# APEX2 proximity labeling of human CDK3 in primary mouse cortical neurons (rows 1–196 of 786)

Primary mouse cortical neurons were infected by AAV with human CDK3 fused to the engineered peroxidase APEX2, or with a control AAV. A short pulse of biotin-phenol and hydrogen peroxide biotinylates proteins within roughly 20 nanometres of the fusion protein, and these were then captured on streptavidin beads and compared with pull-downs from control-infected neurons. CDK3 is a cyclin-dependent kinase that drives the exit from quiescence (G0 to G1). Most laboratory mouse strains carry a stop mutation in their own Cdk3 gene, and the study links CDK3-driven cell-cycle re-entry to neuronal death in Alzheimer's disease models.

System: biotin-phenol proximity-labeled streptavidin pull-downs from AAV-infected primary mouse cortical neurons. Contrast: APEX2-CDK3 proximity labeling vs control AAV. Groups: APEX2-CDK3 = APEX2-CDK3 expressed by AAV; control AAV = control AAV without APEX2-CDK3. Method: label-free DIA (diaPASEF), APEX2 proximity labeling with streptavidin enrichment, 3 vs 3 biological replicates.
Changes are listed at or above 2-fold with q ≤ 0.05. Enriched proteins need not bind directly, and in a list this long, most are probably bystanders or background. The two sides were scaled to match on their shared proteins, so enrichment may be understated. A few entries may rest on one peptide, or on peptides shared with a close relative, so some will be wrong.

Of 7929 proteins compared, 786 were enriched.

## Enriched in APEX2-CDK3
Gene	Protein id	Name	Factor	q
Cdh9	P70407	Cadherin-9	19-fold	0.0003
Ppp1r2	Q9DCL8	Protein phosphatase inhibitor 2	17-fold	0.0002
Fyco1	Q8VDC1	FYVE and coiled-coil domain-containing protein 1	16-fold	0.0001
Hypk	Q9CR41	Huntingtin-interacting protein K	15-fold	0.0006
Cdk3	Q80YP0	Cyclin-dependent kinase 3	14-fold	0.0009
Znf704	Q9ERQ3	Zinc finger protein 704	12-fold	0.002
Cplx1	P63040	Complexin-1	11-fold	0.0001
Nfkbib	Q60778	NF-kappa-B inhibitor beta	11-fold	0.0004
Sap130	Q8BIH0	Histone deacetylase complex subunit SAP130	9.5-fold	0.0003
Mfsd6	Q8CBH5	Major facilitator superfamily domain-containing protein 6	9-fold	0.003
Snap29	Q9ERB0	Synaptosomal-associated protein 29	8.4-fold	0.002
Carhsp1	Q9CR86	Calcium-regulated heat stable protein 1	8.3-fold	0.0004
Bloc1s3	Q5U5M8	Biogenesis of lysosome-related organelles complex 1 subunit 3	7.8-fold	0.001
H2ax	P27661	Histone H2AX	7.8-fold	0.008
Asb1	Q9WV74	Ankyrin repeat and SOCS box protein 1	7.3-fold	0.002
Sh3bgrl2	Q8BG73	SH3 domain-binding glutamic acid-rich-like protein 2	7.3-fold	0.005
Znf428	Q8C1M2	Zinc finger protein 428	7.2-fold	0.003
Polr2i	P60898	DNA-directed RNA polymerase II subunit RPB9	7.2-fold	0.001
Marchf11	Q8CBH7	E3 ubiquitin-protein ligase MARCHF11	7.2-fold	0.02
Comtd1	Q8BIG7	Catechol O-methyltransferase domain-containing protein 1	7.1-fold	0.0009
Ppp1r1b	Q60829	Protein phosphatase 1 regulatory subunit 1B	6.9-fold	0.0004
Dtnbp1	Q91WZ8	Dysbindin	6.8-fold	0.0006
Pdap1	Q3UHX2	28 kDa heat- and acid-stable phosphoprotein	6.6-fold	0.0001
Elp6	Q8BK75	Elongator complex protein 6	6.6-fold	0.0007
Fam131b	Q3TY60	Protein FAM131B	6.2-fold	0.0003
Golt1b	Q9CR60	Vesicle transport protein GOT1B	6.2-fold	0.002
Yaf2	Q99LW6	YY1-associated factor 2	6.1-fold	0.001
Dnajc5	P60904	DnaJ homolog subfamily C member 5	6-fold	0.0002
Meaf6	Q2VPQ9	Chromatin modification-related protein MEAF6	6-fold	0.04
Stmn4	P63042	Stathmin-4	5.9-fold	0.0002
Pdcd5	P56812	Programmed cell death protein 5	5.8-fold	0.0002
Dnajc18	Q9CZJ9	DnaJ homolog subfamily C member 18	5.8-fold	0.001
Cybc1	Q3TYS2	Cytochrome b-245 chaperone 1	5.8-fold	0.01
Atp6v0c	P63082	V-type proton ATPase 16 kDa proteolipid subunit c	5.6-fold	0.0006
Zdhhc3	Q8R173	Palmitoyltransferase ZDHHC3	5.5-fold	0.002
Mapre2	Q8R001	Microtubule-associated protein RP/EB family member 2	5.4-fold	0.0001
Ss18l1	Q8BW22	Calcium-responsive transactivator	5.3-fold	0.0004
Ubap2l	Q80X50	Ubiquitin-associated protein 2-like	5.3-fold	0.0002
Cdk2	P97377	Cyclin-dependent kinase 2	5.3-fold	0.002
Cfap54	Q8C6S9	Cilia- and flagella-associated protein 54	5.2-fold	0.02
Kiaa1671	Q8BRV5	Uncharacterized protein KIAA1671	5.2-fold	0.0009
Synpo	Q8CC35	Synaptopodin	5.1-fold	0.0002
Palmd	Q9JHU2	Palmdelphin	5.1-fold	0.0002
Nectin1	Q9JKF6	Nectin-1	5-fold	0.0003
Shisa4	Q8CA71	Protein shisa-4	5-fold	0.0001
Rundc1	Q0VDN7	RUN domain-containing protein 1	4.9-fold	0.01
Rnf185	Q91YT2	E3 ubiquitin-protein ligase RNF185	4.9-fold	0.003
Sdhc	Q9CZB0	Succinate dehydrogenase cytochrome b560 subunit, mitochondrial	4.8-fold	0.0006
Pex26	Q8BGI5	Peroxisome assembly protein 26	4.8-fold	0.002
Wasf3	Q8VHI6	Actin-binding protein WASF3	4.8-fold	0.0003
Impdh1	P50096	Inosine-5'-monophosphate dehydrogenase 1	4.8-fold	0.0003
Eif4b	Q8BGD9	Eukaryotic translation initiation factor 4B	4.7-fold	0.0003
Pja2	Q80U04	E3 ubiquitin-protein ligase Praja-2	4.7-fold	0.0003
Cttn	Q60598	Src substrate cortactin	4.6-fold	0.0002
Ntsr1	O88319	Neurotensin receptor type 1	4.6-fold	0.005
Maged1	Q9QYH6	Melanoma-associated antigen D1	4.6-fold	0.001
Marchf9	Q3TZ87	E3 ubiquitin-protein ligase MARCHF9	4.5-fold	0.01
Gse1	Q3U3C9	Genetic suppressor element 1	4.5-fold	0.002
Dnah8	Q91XQ0	Dynein axonemal heavy chain 8	4.4-fold	0.002
Yipf3	Q3UDR8	Protein YIPF3	4.4-fold	0.01
Ctnna3	Q65CL1	Catenin alpha-3	4.4-fold	0.002
Miga1	Q4QQM5	Mitoguardin 1	4.4-fold	0.001
Scoc	Q78YZ6	Short coiled-coil protein	4.4-fold	0.0007
Cplx2	P84086	Complexin-2	4.3-fold	0.001
Frs2	Q8C180	Fibroblast growth factor receptor substrate 2	4.3-fold	0.001
Atn1	O35126	Atrophin-1	4.3-fold	0.009
Dok5	Q91ZM9	Docking protein 5	4.3-fold	0.003
Hint1	P70349	Adenosine 5'-monophosphoramidase HINT1	4.2-fold	0.009
Ablim1	Q8K4G5	Actin-binding LIM protein 1	4.2-fold	0.0002
Ist1	Q9CX00	IST1 homolog	4.1-fold	0.001
Tial1	P70318	Nucleolysin TIAR	4.1-fold	0.003
Ccdc85b	Q6PDY0	Coiled-coil domain-containing protein 85B	4.1-fold	0.0006
Tmcc2	Q80W04	Transmembrane and coiled-coil domains protein 2	4.1-fold	0.001
Carmil2	Q3V3V9	Capping protein, Arp2/3 and myosin-I linker protein 2	4.1-fold	0.0008
Dok6	Q2MHE5	Docking protein 6	4.1-fold	0.006
Yod1	Q8CB27	Ubiquitin thioesterase OTU1	4-fold	0.02
Trim41	Q5NCC3	E3 ubiquitin-protein ligase TRIM41	4-fold	0.002
Ubqln1	Q8R317	Ubiquilin-1	3.9-fold	0.002
Crip2	Q9DCT8	Cysteine-rich protein 2	3.9-fold	0.0007
Stard7	Q8R1R3	StAR-related lipid transfer protein 7, mitochondrial	3.9-fold	0.0004
Dok4	Q99KE3	Docking protein 4	3.9-fold	0.0003
Pea15	Q62048	Astrocytic phosphoprotein PEA-15	3.9-fold	0.0002
Mapt	P10637	Microtubule-associated protein tau	3.9-fold	0.0002
Nrgn	P60761	Neurogranin	3.8-fold	0.006
Cltb	Q6IRU5	Clathrin light chain B	3.8-fold	0.0007
Crk	Q64010	Adapter molecule crk	3.8-fold	0.0007
Yipf6	Q8BR70	Protein YIPF6	3.8-fold	0.002
Q8K207	Q8K207	Uncharacterized protein C1orf21 homolog	3.8-fold	0.003
Tpd52l2	Q9CYZ2	Tumor protein D54	3.8-fold	0.0007
Insyn2a	Q3USH1	Inhibitory synaptic factor 2A	3.7-fold	0.0007
Rgp1	Q8BHT7	RAB6A-GEF complex partner protein 2	3.7-fold	0.03
Gabrb3	P63080	Gamma-aminobutyric acid receptor subunit beta-3	3.7-fold	0.0002
P33monox	Q9DBN4	Putative monooxygenase p33MONOX	3.7-fold	0.001
Eri3	Q8C460	ERI1 exoribonuclease 3	3.7-fold	0.0007
Pip5k1c	O70161	Phosphatidylinositol 4-phosphate 5-kinase type-1 gamma	3.7-fold	0.0004
Meak7	Q8K0P3	MTOR-associated protein MEAK7	3.7-fold	0.001
Panx1	Q9JIP4	Pannexin-1	3.7-fold	0.002
Limd2	Q8BGB5	LIM domain-containing protein 2	3.6-fold	0.0003

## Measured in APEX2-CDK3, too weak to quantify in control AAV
Gene name	Accession	Protein name	Replicates detected
Ift43	Q9DA69	Intraflagellar transport protein 43 homolog	3/3
Arhgap10	Q6Y5D8	Rho GTPase-activating protein 10	3/3
Mtfp1	Q9CRB8	Mitochondrial fission process protein 1	3/3
Trpc3	Q9QZC1	Short transient receptor potential channel 3	3/3
Tmem68	Q9D850	DGAT1/2-independent enzyme synthesizing storage lipids	3/3
Phospho1	Q8R2H9	Phosphoethanolamine/phosphocholine phosphatase	3/3
Spint1	Q9R097	Kunitz-type protease inhibitor 1	3/3
Samd12	Q0VE29	Sterile alpha motif domain-containing protein 12	3/3
Igbp1b	Q9QZ29	Immunoglobulin-binding protein 1b	3/3
Ccne1	Q61457	G1/S-specific cyclin-E1	3/3
Armcx5	Q3UZB0	Armadillo repeat-containing X-linked protein 5	3/3
Dctpp1	Q9QY93	dCTP pyrophosphatase 1	3/3
Secisbp2	Q3U1C4	Selenocysteine insertion sequence-binding protein 2	3/3
Napepld	Q8BH82	N-acyl-phosphatidylethanolamine-hydrolyzing phospholipase D	3/3
Adcy7	P51829	Adenylate cyclase type 7	3/3
Aurkb	O70126	Aurora kinase B	3/3
Proser1	Q5PRE5	Proline and serine-rich protein 1	3/3
Med28	Q920D3	Mediator of RNA polymerase II transcription subunit 28	3/3
Camk2n1/Camk2n2	Q6QWF9	Calcium/calmodulin-dependent protein kinase II inhibitor 1	3/3
Arnt	P53762	Aryl hydrocarbon receptor nuclear translocator	3/3
Nkd2	Q8VE28	Protein naked cuticle homolog 2	3/3
Lrrfip2	Q91WK0	Leucine-rich repeat flightless-interacting protein 2	3/3
Tab2	Q99K90	TGF-beta-activated kinase 1 and MAP3K7-binding protein 2	3/3
Q9CWU4	Q9CWU4	UPF0690 protein C1orf52 homolog	3/3
Fbf1	A2A870	Fas-binding factor 1	3/3
Ccdc9	Q8VC31	Coiled-coil domain-containing protein 9	3/3
Cuedc1	Q8R3V6	CUE domain-containing protein 1	3/3
Htr1a	Q64264	5-hydroxytryptamine receptor 1A	3/3
Mllt11	P97783	Protein AF1q	3/3
Ag2	Q3UPL5	Uncharacterized protein C11orf96 homolog	3/3
Porcn	Q9JJJ7	Protein-serine O-palmitoleoyltransferase porcupine	3/3
Fbxw2	Q60584	F-box/WD repeat-containing protein 2	3/3
Usp27x	Q8CEG8	Ubiquitin carboxyl-terminal hydrolase 27	3/3
Inpp5k	Q8C5L6	Inositol polyphosphate 5-phosphatase K	3/3
Marchf6	Q6ZQ89	E3 ubiquitin-protein ligase MARCHF6	3/3
Tmem240	B2RWJ3	Transmembrane protein 240	3/3
Slc2a6	Q3UDF0	Solute carrier family 2, facilitated glucose transporter member 6	3/3
Nlk	O54949	Serine/threonine-protein kinase NLK	3/3
Tfe3	Q64092	Transcription factor E3	3/3
Ankrd39	Q9D2X0	Ankyrin repeat domain-containing protein 39	3/3
Snupn	Q80W37	Snurportin-1	3/3
Chchd4	Q8VEA4	Mitochondrial intermembrane space import and assembly protein 40	3/3
Nus1	Q99LJ8	Dehydrodolichyl diphosphate synthase complex subunit Nus1	3/3
Nrbf2	Q8VCQ3	Nuclear receptor-binding factor 2	3/3
Nefh	P19246	Neurofilament heavy polypeptide	3/3
Tmem120b	Q3TA38	Transmembrane protein 120B	3/3
Parp6	Q6P6P7	Protein mono-ADP-ribosyltransferase PARP6	3/3
St3gal5	O88829	Lactosylceramide alpha-2,3-sialyltransferase	3/3
Pxylp1	Q8BHA9	2-phosphoxylose phosphatase 1	3/3
Timm17a	Q9Z0V8	Mitochondrial import inner membrane translocase subunit Tim17-A	3/3
Q3TQI7	Q3TQI7	Splicing factor C9orf78 homolog	3/3
Mcrip2	Q9CQB2	MAPK regulated corepressor interacting protein 2	3/3
Ache	P21836	Acetylcholinesterase	3/3
Hps3	Q91VB4	BLOC-2 complex member HPS3	3/3
Shd	O88834	SH2 domain-containing adapter protein D	3/3
Cks1b	P61025	Cyclin-dependent kinases regulatory subunit 1	3/3
Gid4	Q9CPY6	Glucose-induced degradation protein 4 homolog	3/3
Q9D7E4	Q9D7E4	UPF0449 protein C19orf25 homolog	3/3
Cplane1	Q8CE72	Ciliogenesis and planar polarity effector 1	3/3
Spata2l	Q8BNN1	Spermatogenesis-associated protein 2-like protein	3/3
Fam50a	Q9WV03	Protein FAM50A	3/3
Cox10	Q8CFY5	Protoheme IX farnesyltransferase, mitochondrial	3/3
Lnx2	Q91XL2	Ligand of Numb protein X 2	3/3
Sdhaf2	Q8C6I2	Succinate dehydrogenase assembly factor 2, mitochondrial	3/3
Max	P28574	Protein max	3/3
Cdc26	Q99JP4	Anaphase-promoting complex subunit CDC26	3/3
Tns1	E9Q0S6	Tensin-1	3/3
Pus10	Q9D3U0	tRNA pseudouridine synthase Pus10	3/3
Lrig2	Q52KR2	Leucine-rich repeats and immunoglobulin-like domains protein 2	3/3
Znf365	Q8BG89	Protein ZNF365	3/3
Lsr	Q99KG5	Lipolysis-stimulated lipoprotein receptor	3/3
Shroom1	Q5SX79	Protein Shroom1	3/3
Wrap53	Q8VC51	Telomerase Cajal body protein 1	3/3
Syt16	Q7TN83	Synaptotagmin-16	3/3
Tceal1	Q921P9	Transcription elongation factor A protein-like 1	3/3
Gpr155	A2AWR3	Lysosomal cholesterol signaling protein	3/3
Nkx2-1	P50220	Homeobox protein Nkx-2.1	3/3
Dhdh	Q9DBB8	Trans-1,2-dihydrobenzene-1,2-diol dehydrogenase	3/3
Pias1	O88907	E3 SUMO-protein ligase PIAS1	3/3
B9d2	Q3UK10	B9 domain-containing protein 2	3/3
Ltv1	Q6NSQ7	Protein LTV1 homolog	3/3
Dact2	Q7TN08	Dapper homolog 2	3/3
Qpctl	Q8BH73	Glutaminyl-peptide cyclotransferase-like protein	3/3
Dpy30	Q99LT0	Protein dpy-30 homolog	3/3
Tssc4	Q9JHE7	U5 small nuclear ribonucleoprotein TSSC4	3/3
Man1a1	P45700	Mannosyl-oligosaccharide 1,2-alpha-mannosidase IA	3/3
Fam83h	Q148V8	Protein FAM83H	3/3
Orai2	Q8BH10	Protein orai-2	3/3
Apbb3	Q8R1C9	Amyloid-beta A4 precursor protein-binding family B member 3	3/3
Tusc2	Q9WVF8	Tumor suppressor candidate 2	3/3
Q8BZJ8	Q8BZJ8	Uncharacterized protein C8orf34 homolog	3/3
Selenos	Q9BCZ4	Selenoprotein S	3/3
Bcl9	Q9D219	B-cell CLL/lymphoma 9 protein	3/3
Tmem267	Q8VDR5	Transmembrane protein 267	3/3
Rhobtb1	Q9DAK3	Rho-related BTB domain-containing protein 1	3/3
Abca9	Q8K449	ATP-binding cassette sub-family A member 9	3/3
Borcs7	Q9CRC6	BLOC-1-related complex subunit 7	3/3
Lrch4	Q921G6	Leucine-rich repeat and calponin homology domain-containing protein 4	3/3

The bait itself is strongly enriched, although the Cdk3 signal here likely comes from the human transgene through peptides shared with mouse. G1/S cyclin E1 was detected only with the bait, consistent with its role as a CDK3 partner. Chromatin proteins (H2AX, SAP130, YAF2) and synaptic or vesicle-trafficking proteins (complexin-1, SNAP29, DNAJC5, BLOC1S3, dysbindin) also stand out; proximity labeling reports neighbours rather than only direct binders.